LOC100791599, DJ-1/PfpI domain-containing protein in Glycine max

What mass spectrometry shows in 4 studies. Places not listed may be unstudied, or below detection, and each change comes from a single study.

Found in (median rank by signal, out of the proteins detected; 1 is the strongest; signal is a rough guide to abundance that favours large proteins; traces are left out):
• leaf: #950 of 4500 (2 studies, 940 to 960)
• alternative protein food: #1100 of 4300 (1 study)
• root: #1800 of 5500 (1 study)